Homo sapiens RNA polymerase-associated protein LEO1 (LEO1) (entries 1 to 220 of 660)

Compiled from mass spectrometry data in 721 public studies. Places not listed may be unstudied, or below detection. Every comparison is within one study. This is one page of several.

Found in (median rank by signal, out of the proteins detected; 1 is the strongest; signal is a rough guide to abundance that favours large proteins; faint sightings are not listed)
NBL-S cells — rank 420 of 3900 (1 study)
brain organoids (Homo sapiens with Oropouche virus) — rank 570 of 5200 (1 study)
NLF cells — rank 620 of 3600 (1 study)
hESC-derived organoids — rank 1100 of 7200 (1 study)
stem cell-derived islets — rank 920 of 4700 (1 study)
TEX cells — rank 1200 of 6800 (1 study)
iPSC-derived retinal pigment epithelium — rank 1300 of 7600 (1 study)
epithelium overlying fibroblastic foci — rank 800 of 2500 (1 study)
SK-BR-3 cells — rank 1400 of 5600 (3 studies, 1200 to 3800)
EBC-1 cells — rank 1400 of 5000 (2 studies, 1100 to 1700)
Flp-In T-REx 293 cells — rank 1800 of 8300 (1 study)
honeycomb cyst airway — rank 1200 of 3500 (1 study)
HCT-15 cells — rank 1600 of 5900 (2 studies, 730 to 2400)
colon cancer cells — rank 1600 of 6100 (1 study)
MFM223 and MDA-MB-231 cells — rank 1700 of 6900 (1 study)
A549 cells (Homo sapiens with Simian adenovirus Y25 with Severe acute respiratory syndrome coronavirus 2) — rank 1700 of 6400 (1 study)
GP2d cells — rank 1600 of 6200 (1 study)
Mast97 cells — rank 2000 of 8700 (1 study)
SK-MEL-2 cells — rank 1800 of 6600 (1 study)
BeWo b30 cells — rank 1400 of 4000 (1 study)
pancreatic cancer cell lines — rank 1300 of 3500 (1 study)
OVCAR-3 cells — rank 1900 of 7300 (3 studies, 1400 to 2900)
OV81.2 cells — rank 1900 of 7200 (1 study)
1BR3-hTERT cells — rank 2000 of 7400 (1 study)
thoracic aorta — rank 1900 of 6800 (1 study)
CD4+ T cells — rank 2100 of 7700 (2 studies, 1700 to 2400)
OPM-2 cells — rank 2100 of 8100 (1 study)
LM3 cells — rank 1700 of 5300 (1 study)
OV231 cells — rank 2000 of 7200 (1 study)
MAST109 cells — rank 2200 of 8700 (1 study)
LNCaP cells — rank 1900 of 6300 (5 studies, 1300 to 2900)
HEL cells — rank 1800 of 5500 (1 study)
KM12L4a cells — rank 1900 of 5600 (1 study)
Hep3B2.1-7 cells — rank 2000 of 6600 (1 study)
SK-N-BE(2) cells (Homo sapiens with Human alphaherpesvirus 3) — rank 1900 of 5600 (1 study)
RPMI-8226 cells — rank 2000 of 6200 (2 studies, 1700 to 2300)
SH-SY5Y cells — rank 2200 of 7500 (12 studies, middle half 1700 to 3300)
Flp-In 293 cells — rank 2200 of 7700 (1 study)
KM12 cells — rank 2100 of 6700 (1 study)
SNU-423 cells — rank 2100 of 6600 (1 study)
LS180 cells — rank 2700 of 11000 (1 study)
glioma stem cells — rank 2400 of 8500 (2 studies, 1400 to 3400)
NALM-6 cells — rank 2300 of 8100 (1 study)
LP-1 cells — rank 2400 of 8100 (1 study)
LM2 cells — rank 2200 of 7400 (1 study)
KYSE-270 cells — rank 2400 of 8300 (1 study)
SU.86.86 cells — rank 2300 of 7900 (1 study)
NCI-H292 cells — rank 2000 of 6000 (1 study)
SUM159PT cells — rank 2100 of 6400 (3 studies, 1800 to 3200)
JJN-3 cells — rank 2400 of 8400 (1 study)
T-ALL cells — rank 2300 of 7500 (1 study)
T2 cells — rank 1800 of 4700 (1 study)
1321N1 cells — rank 2800 of 11000 (1 study)
HaCaT cells — rank 2300 of 7100 (4 studies, 1200 to 2400)
T24 cells — rank 2200 of 6400 (2 studies, 1900 to 2400)
iPSC-derived cardiomyocytes — rank 2200 of 6400 (4 studies, 1700 to 3700)
HaCaT cells (Homo sapiens with Human alphaherpesvirus 1) — rank 2100 of 5800 (1 study)
LNCaP AI cells — rank 2200 of 6700 (1 study)
MEL202 R625G-DEG cells — rank 2400 of 7900 (1 study)
MDA-MB-436 cells — rank 1100 of 1600 (1 study)
MCF-7 cells — rank 2100 of 5600 (22 studies, middle half 1800 to 2700)
cultured adipocytes — rank 2200 of 6000 (1 study)
SUP-T1 cells — rank 1600 of 3100 (1 study)
KCNR cells — rank 2600 of 8700 (1 study)
hematopoietic stem cells — rank 1700 of 3500 (1 study)
LOUCY cells — rank 1700 of 3600 (1 study)
NCI-H929 cells — rank 2600 of 8500 (1 study)
imBMEP-A cells — rank 1700 of 3500 (1 study)
PeTa cells — rank 1700 of 3700 (1 study)
LN-229 cells — rank 1500 of 2900 (1 study)
AMO-1 cells — rank 2100 of 5300 (1 study)
pluripotent stem cells — rank 2100 of 5600 (1 study)
DAOY cells — rank 2400 of 7000 (1 study)
WaGa cells (Homo sapiens with Merkel cell polyomavirus) — rank 1900 of 4200 (1 study)
Caco-2 cells — rank 2400 of 6800 (3 studies, 1900 to 3500)
OCI-Ly1 cells — rank 2600 of 7900 (1 study)
MUTZ-3 cells — rank 1900 of 4200 (1 study)
Ishikawa cells — rank 2100 of 5400 (2 studies, 1900 to 2300)
HAP1 cells — rank 2400 of 7100 (11 studies, middle half 2300 to 2900)
OMM2.5 cells — rank 1700 of 3400 (1 study)
iPSC-derived cardiac cells — rank 2400 of 6800 (1 study)
HT-1080 cells — rank 2700 of 8500 (2 studies, 2500 to 2900)
Jurkat cells — rank 2300 of 6300 (16 studies, middle half 2000 to 2800)
NB1 cells — rank 2700 of 8300 (2 studies, 1800 to 3600)
OMM2.3 cells — rank 1700 of 3300 (1 study)
patient-derived tumoroids — rank 2400 of 6600 (1 study)
A375 cells — rank 2300 of 6100 (11 studies, middle half 1900 to 3000)
SK-MEL-28 cells — rank 3100 of 11000 (1 study)
induced pluripotent stem cells — rank 2600 of 7700 (15 studies, middle half 2100 to 3000)
22Rv1 cells — rank 2200 of 5600 (6 studies, 1800 to 2600)
DU145 cells — rank 2400 of 6200 (2 studies, 2300 to 2400)
cultured cancer cells — rank 2700 of 8300 (1 study)
HepG2 cells — rank 2500 of 7000 (16 studies, middle half 2100 to 3500)
iPSC-derived macrophages — rank 2900 of 9100 (1 study)
RD cells — rank 2700 of 7700 (2 studies, 2500 to 2800)
OVCAR-8 cells — rank 2400 of 6300 (2 studies, 1700 to 3100)
MOLT-4 cells — rank 2300 of 5600 (2 studies, 2100 to 2500)
HEL92.1.7 cells — rank 2300 of 5800 (1 study)
mammary xenograft tumor (Homo sapiens with Mus musculus) — rank 2700 of 8100 (1 study)
K562 cells — rank 2400 of 6200 (19 studies, middle half 2200 to 3100)
HEK293 cells — rank 2500 of 6500 (40 studies, middle half 2200 to 2700)
choroid plexus organoids — rank 2400 of 6300 (1 study)
THP-1 cells (Homo sapiens with Semliki Forest virus) — rank 2100 of 4900 (1 study)
PSN1 cells — rank 2900 of 8900 (1 study)
A2780 cells — rank 2600 of 7300 (3 studies, 2200 to 2800)
WM239A cells — rank 2600 of 7200 (1 study)
KARPAS-45 cells — rank 1800 of 3400 (1 study)
SK-MEL-239 cells — rank 2100 of 4700 (1 study)
thymus — rank 1700 of 3100 (1 study)
HD-MB03 cells — rank 2000 of 4300 (2 studies, 1900 to 2100)
293T cells (Homo sapiens with Severe acute respiratory syndrome coronavirus 2) — rank 2700 of 7600 (1 study)
acute myeloid leukemia cells — rank 2000 of 4300 (1 study)
A431 cells — rank 2800 of 7900 (3 studies, 1900 to 3300)
iPS cells — rank 2600 of 7100 (2 studies, 2500 to 2700)
SNU-C5 cells (Homo sapiens with Escherichia coli) — rank 3000 of 9100 (1 study)
HMy2.C1R cells — rank 2700 of 7700 (1 study)
HL-60 cells — rank 2300 of 5500 (4 studies, 2000 to 3500)
BT-20 cells — rank 2400 of 6000 (2 studies, 2100 to 2700)
THP-1 cells — rank 2300 of 5500 (14 studies, middle half 2000 to 2700)
UPMD2 cells — rank 1800 of 3200 (1 study)
CD34+ bone marrow cells — rank 2000 of 4100 (1 study)
IMR-90 cells — rank 2700 of 7500 (1 study)
ALL-SIL cells — rank 1800 of 3300 (1 study)
prostate cancer cells — rank 2900 of 8400 (2 studies, 2500 to 3300)
kidney — rank 2500 of 6400 (1 study)
SNU-C5 cells — rank 2800 of 8000 (1 study)
92-1 cells — rank 1700 of 2900 (1 study)
KG-1a cells — rank 2400 of 6000 (1 study)
trophectoderm-like cells — rank 2900 of 8600 (1 study)
pancreatic cancer cells — rank 2500 of 6300 (3 studies, 1700 to 3600)
iPSC-derived myoblasts — rank 2400 of 5700 (1 study)
293T cells — rank 2800 of 7600 (1 study)
gastric cancer cell lines — rank 2800 of 7500 (1 study)
T-REx-293 cells — rank 2700 of 7100 (2 studies, 2600 to 2800)
U937 cells — rank 2300 of 5400 (6 studies, 2000 to 3000)
AML blasts — rank 2300 of 5000 (1 study)
embryonic stem cells — rank 2700 of 7200 (5 studies, 2200 to 3500)
HSB-2 cells — rank 1800 of 3300 (1 study)
urothelial cells (Homo sapiens with BK polyomavirus) — rank 2800 of 7500 (1 study)
urothelial cells — rank 2800 of 7500 (1 study)
A549 cells (Homo sapiens with Influenza A virus) — rank 2700 of 7100 (4 studies, 2500 to 2900)
NB4 cells — rank 2500 of 6000 (1 study)
TT cells — rank 2900 of 8100 (1 study)
MEG-01 cells — rank 2800 of 7300 (2 studies, 2700 to 2800)
Mono-Mac-6 cells — rank 2500 of 6000 (1 study)
HPB-ALL cells — rank 1800 of 3200 (1 study)
KBM-7 cells — rank 2800 of 7500 (1 study)
N/TERT-1 keratinocytes — rank 2700 of 6900 (1 study)
KG-1 cells — rank 2500 of 6000 (1 study)
HEK293 Flp-In cells — rank 3000 of 8400 (1 study)
bone marrow plasma cells — rank 2200 of 4400 (2 studies, 1900 to 2500)
MM6 cells — rank 2500 of 5900 (1 study)
SiHa cells (Homo sapiens with Human papillomavirus type 16) — rank 2100 of 3900 (1 study)
A549-ACE2 cells (Homo sapiens with Severe acute respiratory syndrome coronavirus 2) — rank 2500 of 5700 (3 studies, 1700 to 2500)
VL-17A cells — rank 2600 of 6100 (1 study)
143B cells — rank 2200 of 4500 (1 study)
SaOS-2 cells — rank 2400 of 5400 (2 studies, 2100 to 2700)
articular chondrocytes — rank 2800 of 7200 (1 study)
iPSC-derived neural cells — rank 3000 of 8300 (1 study)
A549-ACE2 cells — rank 2500 of 5700 (3 studies, 1400 to 2700)
MD55A3 cells — rank 2900 of 7700 (1 study)
kidney organoids — rank 2000 of 3500 (1 study)
peripheral blood leukemia cells — rank 2500 of 5600 (3 studies, 2400 to 2600)
JeKo-1 cells — rank 2500 of 5500 (1 study)
CCRF-CEM cells — rank 2000 of 3600 (1 study)
NCI-H1568 cells — rank 2800 of 7200 (1 study)
SK-N-BE(2) cells — rank 2700 of 6600 (2 studies, 1900 to 3500)
HEK293A cells — rank 2200 of 4400 (1 study)
A549 cells (Homo sapiens with Influenza B virus) — rank 2500 of 5300 (1 study)
iPSC-derived midbrain progenitor cells — rank 2800 of 6700 (1 study)
COR-L24 cells — rank 3100 of 8500 (1 study)
Merkel cell carcinoma xenograft tumor (Homo sapiens with Mus musculus) — rank 3500 of 11000 (1 study)
MOLT-16 cells — rank 2000 of 3400 (1 study)
OCI-AML3 cells — rank 2200 of 4300 (3 studies, 2000 to 2600)
fibroblasts (Homo sapiens with Murine respirovirus) — rank 2900 of 7300 (1 study)
SIG-M5 cells — rank 2600 of 5800 (1 study)
Huh7 cells — rank 3000 of 7500 (8 studies, middle half 2600 to 3600)
breast tumor — rank 2400 of 4700 (2 studies, 2000 to 2700)
HEK293T cells — rank 2600 of 5800 (30 studies, middle half 2300 to 3000)
SET-2 cells — rank 2700 of 5900 (1 study)
LS1034 cells — rank 3100 of 7900 (1 study)
Kasumi-1 cells — rank 2400 of 5000 (2 studies, 2000 to 2900)
MV4-11 cells — rank 2800 of 6300 (6 studies, 1900 to 4700)
fibroblasts — rank 3000 of 7300 (3 studies, 2200 to 3200)
UT-7 cells — rank 2600 of 5900 (1 study)
HCT116 cells — rank 2600 of 5800 (25 studies, middle half 2100 to 2800)
RD cells (Homo sapiens with Enterovirus A71) — rank 1800 of 2600 (1 study)
T47D cells — rank 2400 of 4800 (7 studies, 2000 to 3800)
OCI-AML2 cells — rank 2500 of 5200 (2 studies, 2500 to 2600)
PEER cells — rank 2000 of 3400 (1 study)
Huh7 cells (Homo sapiens with SARS coronavirus) — rank 2800 of 6500 (1 study)
neural stem cell spheroids — rank 1800 of 2600 (1 study)
HT-29 cells — rank 3200 of 8300 (4 studies, 2500 to 3900)
EOL-1 cells — rank 2700 of 5900 (1 study)
HLE-B3 cells — rank 2400 of 4600 (1 study)
embryoid bodies — rank 3000 of 7200 (1 study)
A549 cells — rank 2800 of 6400 (23 studies, middle half 2300 to 3100)
stem cell-derived cerebral organoids — rank 2600 of 5600 (1 study)
AML cells — rank 2700 of 6000 (3 studies, 2200 to 2800)
SKM-1 cells — rank 2700 of 6000 (1 study)
diffuse intrinsic pontine glioma cells — rank 1800 of 2600 (1 study)
HSC-6 cells — rank 2000 of 3200 (1 study)
SF188 cells — rank 1900 of 2800 (1 study)
OCI-AML5 cells — rank 2700 of 5900 (1 study)
peripheral blood AML blasts — rank 2700 of 5500 (1 study)
Huh7 cells (Homo sapiens with Severe acute respiratory syndrome coronavirus 2) — rank 2700 of 5900 (2 studies, 2600 to 2900)
HEK293T cells (Homo sapiens with Severe acute respiratory syndrome coronavirus 2) — rank 2600 of 5200 (1 study)
naive T cells — rank 2700 of 5400 (1 study)
ML-2 cells — rank 2800 of 5800 (1 study)
P12-ICHIKAWA cells — rank 2100 of 3300 (1 study)
HFF-1 cells — rank 3100 of 7200 (2 studies, 2900 to 3200)
MNT-1 cells — rank 2800 of 5800 (2 studies, 1200 to 4300)
SK-MEL-147 cells — rank 3200 of 8000 (1 study)
HMC3 cells — rank 3300 of 8100 (2 studies, 2000 to 4600)
H1975 cells — rank 2000 of 3000 (1 study)
telencephalic organoids — rank 2800 of 5900 (1 study)
MCF7 and T47D cells — rank 3200 of 7400 (1 study)
HFFF2 cells (Homo sapiens with Human betaherpesvirus 5) — rank 3000 of 6800 (1 study)
SEM cells — rank 3300 of 8100 (1 study)
AC16 cells — rank 3000 of 6500 (2 studies, 2500 to 3400)